**Mitochondrial GTP/GDP carrier protein 1 (GGC1), Saccharomyces cerevisiae**

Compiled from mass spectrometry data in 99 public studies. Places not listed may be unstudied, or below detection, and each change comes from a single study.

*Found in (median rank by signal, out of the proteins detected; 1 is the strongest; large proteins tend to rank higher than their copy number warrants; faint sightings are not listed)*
- cultured cells  no. 630 of 3000 (80 studies, middle half 470 to 1000)
- meiotic cells  no. 1000 of 2600 (1 study)
- colonies  no. 1400 of 2500 (1 study)

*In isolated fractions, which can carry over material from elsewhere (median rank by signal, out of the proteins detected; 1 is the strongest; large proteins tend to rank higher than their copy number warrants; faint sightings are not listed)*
- cultured cells, mitochondria  no. 100 of 2600 (7 studies, 86 to 210)
- cultured cells, 3,000 g pellet  no. 140 of 3900 (1 study)
- cultured cells, 1,000 g pellet  no. 150 of 3900 (1 study)
- cultured cells, 6,000 g pellet  no. 340 of 4000 (1 study)
- cultured cells, vacuolar membrane  no. 300 of 2600 (1 study)
- cultured cells, carbonate-washed membranes  no. 340 of 2900 (1 study)
- cultured cells, ribosomes  no. 320 of 1900 (1 study)
- cultured cells, nucleus  no. 420 of 3400 (2 studies, 270 to 580)
- cultured cells, insoluble fraction  no. 530 of 2800 (1 study)
- cultured cells, soluble fraction  no. 410 of 1500 (2 studies, 310 to 500)
- cultured cells, ER membranes, Rtn1 immunoisolation  no. 590 of 2300 (1 study)
- cultured cells, ER membranes, Elo3 immunoisolation  no. 570 of 2100 (1 study)
- cultured cells, vacuoles  no. 600 of 2100 (1 study)
- cultured cells, chromatin  no. 910 of 4300 (2 studies, 770 to 1000)
- cultured cells, crude membranes  no. 950 of 3500 (1 study)

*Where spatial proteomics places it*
- mitochondrion  yeast cells

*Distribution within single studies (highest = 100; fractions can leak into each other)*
- fractions of cultured cells: ER membranes, Rtn1 immunoisolation 100, carbonate-washed membranes 89, crude membranes 36, whole 26
- fractions of cultured cells: 3,000 g pellet 100, 1,000 g pellet 74, 6,000 g pellet 27, 12,000 g pellet 1

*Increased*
- tryptophan-lacking vs tryptophan-containing medium, both in hydroxyurea — ymr1∆ inp53∆ mutant Saccharomyces cerevisiae cells — 2.1-fold (n=3)
- pho81 deletion vs wild type, both under phosphate starvation — Saccharomyces cerevisiae W303-derived yeast cells — 2-fold (n=3)
- atg13 pho81 double deletion vs wild type, both under phosphate starvation — Saccharomyces cerevisiae W303-derived yeast cells — 1.7-fold (n=3)
- ethanol vs glucose as carbon source, wild type — Saccharomyces cerevisiae cells — 1.8-fold (n=4)
- oleate vs glucose as carbon source — whole cells of Saccharomyces cerevisiae strain BY4741 — 2.1-fold (n=4)

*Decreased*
- tunicamycin (4 h) vs untreated — wild-type Saccharomyces cerevisiae cells grown in SCD medium — 1.6-fold (n=4)
- ups1Δ vs wild type — Saccharomyces cerevisiae cells grown in synthetic complete glucose medium — 1.8-fold (n=4)
- 42 °C for 60 min vs 25 °C, Hsf1-depleted Msn2/4-deleted cells — Saccharomyces cerevisiae cells — 2-fold (n=3)
- spe1 deletion vs wild type, both under 6 h nitrogen starvation — Saccharomyces cerevisiae BY4741 yeast cells — 2.1-fold (n=4)
- desiccated and rehydrated soluble fraction vs total lysate — clarified lysate of Saccharomyces cerevisiae BY4742 cells from log-phase culture — 3.4-fold (n=3)
- 8 mM DTT (2 h) vs untreated — whole-cell homogenate of Saccharomyces cerevisiae (strain SSY122) cells grown in SCD medium — 1.6-fold (n=3)
- prior heat shock vs no heat shock, 1 h glucose starvation — haploid Saccharomyces cerevisiae cells grown in SCD medium — 1.5-fold (n=4)
- 37 °C vs 23 °C in wild type — mitochondria isolated from Saccharomyces cerevisiae YPH499 cells — 1.6-fold (n=4)

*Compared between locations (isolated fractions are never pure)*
- Elo3-isolated ER membranes vs whole cell lysate — Saccharomyces cerevisiae cells expressing Elo3 bait grown in SCD complete medium — 5.4-fold higher (n=3)
- Rtn1-isolated ER membranes vs whole cell lysate — Saccharomyces cerevisiae cells expressing Rtn1 bait grown in SCD complete medium — 5.6-fold higher (n=3)